**Danio rerio ube2e2 – E2 ubiquitin-conjugating enzyme**

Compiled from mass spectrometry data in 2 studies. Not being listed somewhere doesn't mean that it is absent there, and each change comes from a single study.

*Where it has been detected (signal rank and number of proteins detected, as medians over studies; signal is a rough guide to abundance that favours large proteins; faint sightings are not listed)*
PAC2 cells — rank 2500 of 6400 (1 study)
larval trunk — rank 3500 of 6800 (1 study)

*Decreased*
day 28 (late stationary phase) vs day 4 (early exponential phase) — zebrafish PAC2 embryonic cell line cultured cells — 1.9× (n=3)